# Mus musculus Pdgfra, Platelet-derived growth factor receptor alpha

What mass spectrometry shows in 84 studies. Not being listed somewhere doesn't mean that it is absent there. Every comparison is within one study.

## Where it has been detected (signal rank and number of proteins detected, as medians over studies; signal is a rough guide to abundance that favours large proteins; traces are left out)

- pulmonary artery smooth muscle cells — rank 200 of 2200 (1 study)
- skin fibroblasts — rank 960 of 5400 (1 study)
- blood serum — rank 420 of 950 (2 studies, 380 to 450)
- cerebrospinal fluid — rank 660 of 2100 (2 studies, 520 to 790)
- ML-1 cells — rank 1300 of 7000 (1 study)
- blood plasma — rank 480 of 960 (7 studies, 340 to 690)
- somites — rank 1500 of 7500 (1 study)
- ascites — rank 660 of 1500 (2 studies, 580 to 740)
- anterior presomitic mesoderm — rank 1500 of 7500 (1 study)
- posterior presomitic mesoderm — rank 1700 of 7400 (1 study)
- lymph node fibroblastic reticular cells — rank 1300 of 2800 (1 study)
- embryo head — rank 2100 of 7400 (1 study)
- lung fibroblasts — rank 2400 of 7100 (1 study)
- 3T3-L1 adipocytes — rank 1500 of 3000 (1 study)
- thoracic aorta — rank 2700 of 7900 (1 study)
- circle of Willis — rank 1900 of 4000 (1 study)
- fibroblasts — rank 3200 of 7900 (1 study)
- soleus muscle — rank 2500 of 4800 (1 study)
- lung — rank 3000 of 6300 (12 studies, middle half 2300 to 3300)
- testis — rank 3600 of 8900 (2 studies, 3500 to 3600)
- sciatic nerve — rank 3200 of 7000 (3 studies, 3000 to 4400)
- hippocampal neurons — rank 3500 of 8000 (1 study)
- NIH-3T3 cells — rank 3000 of 5700 (3 studies, 2000 to 4100)
- embryonic fibroblasts — rank 3400 of 6400 (5 studies, 2700 to 6100)
- tenocytes — rank 3500 of 6200 (1 study)
- pericytes — rank 3200 of 5000 (1 study)
- RAW264.7 cells — rank 3200 of 4900 (1 study)
- ovary — rank 4000 of 6900 (2 studies, 3000 to 4900)
- subcutaneous white adipose tissue — rank 4000 of 6100 (3 studies, 440 to 5300)
- lung tumor — rank 3800 of 5500 (1 study)
- stomach — rank 4400 of 7100 (1 study)
- visceral adipose tissue — rank 4800 of 8700 (1 study)
- dorsal root ganglion — rank 4700 of 7600 (2 studies, 3300 to 6000)
- subcutaneous adipose tissue — rank 5100 of 8700 (1 study)
- spleen — rank 4500 of 6600 (1 study)
- spermatogonia — rank 4800 of 7300 (1 study)
- large intestine — rank 4800 of 7300 (1 study)
- glomeruli — rank 5600 of 9700 (1 study)
- kidney glomerulus — rank 5700 of 8800 (1 study)
- kidney — rank 5700 of 8200 (3 studies, 3200 to 7100)
- colon — rank 6200 of 8800 (3 studies, 4900 to 6300)

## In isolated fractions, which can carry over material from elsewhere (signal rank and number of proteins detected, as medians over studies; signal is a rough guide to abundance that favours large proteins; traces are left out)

- embryonic fibroblasts, cell surface — rank 69 of 570 (1 study)
- cultured cancer cell lines, extracellular vesicles — rank 340 of 1400 (1 study)
- primary myoblasts, cytoplasm — rank 610 of 3800 (1 study)
- lung, extracellular vesicles — rank 680 of 2600 (1 study)

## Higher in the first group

- low-quality vs standard-quality feeder layer, medium at 16 h — conditioned medium of lethally irradiated mouse 3T3-J2 fibroblast feeder cells — 1.6-fold (n=3)
- CCl4 vs olive oil control — liver of male C57BL/6 mice — 1.5-fold (n=3)
- 32 °C vs 37 °C, both in 350 mOsm/l medium — quiescent primary lung fibroblasts from mice, grown to confluence in culture — 1.4-fold (n=2)
- day 21 vs day 7 of osteogenic differentiation — matrix vesicles isolated from extracellular matrix of MC3T3-E1 mouse osteoblast cultures — 1.3-fold (n=3)
- valinomycin vs vehicle — mouse NIH-3T3 fibroblasts — 3.1-fold (n=3)
- Erk1 R84H vs wild-type Erk1, day 3 — NIH3T3 mouse fibroblast stable clones expressing human Erk1 — 5.5-fold (n=3)
- Pkp2 conditional knockout vs control — right ventricle of mice — 1.5-fold (n=5)

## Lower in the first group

- 12 days after Trypanosoma brucei brucei infection vs before infection, in control Black mice — blood plasma of C57BL/6 (Black) mice — 3.3-fold (n=3)
- 12 days after Trypanosoma brucei brucei infection vs before infection, in haptoglobin-knockout mice — blood plasma of haptoglobin-knockout mice — 2.7-fold (n=3)
- H. pylori gavage (4 weeks) vs water gavage — serum of mice — 1.7-fold (n=6)
- 4 weeks vs 1 week of age — kidney of C57BL/6J mice — 1.8-fold (n=10)
- NPLC0393 vs no NPLC0393, both with CCl4 — liver of male C57BL/6 mice — 1.3-fold (n=3)
- siRNA knockdown vs negative control siRNA — cultured NG2-positive pericytes from mouse skin — 2.7-fold (n=3)

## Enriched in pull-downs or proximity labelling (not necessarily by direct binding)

- LysoTag lysosome IP vs mock IP — anti-HA pull-downs from homozygous VPS35 D620N knock-in mouse embryonic fibroblasts — 4.6-fold (n=6)
- PDGF-B ligand pull-down vs Tris control — streptavidin pull-downs of glycan-crosslinked ligand-receptor complexes from mouse NIH 3T3 cells — quantified only in PDGF-B (n=3)
- CHD1 antibody pull-down vs IgG control pull-down — anti-CHD1 pull-downs of crosslinked chromatin from mouse prostate adenocarcinoma epithelial cells vs anti-IgG pull-downs of crosslinked chromatin from mouse prostate adenocarcinoma epithelial cells — quantified only in CHD1 RIME (n=2)

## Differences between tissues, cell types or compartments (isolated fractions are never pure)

- lung vs liver, ZT10 — Mus musculus nuclear extract — quantified only in Lung ZT10 (n=3)

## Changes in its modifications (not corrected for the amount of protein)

- S1042 and/or S1045 phosphorylation (P26618): 32 °C vs 37 °C, both in 350 mOsm/l medium — quiescent primary lung fibroblasts from mice, grown to confluence in culture — 1.9-fold higher (n=2)
- S767 phosphorylation (P26618): TrkC D240A;D242A knock-in vs wild type — cortex of 4-6 week-old mice — 1.4-fold higher (n=4)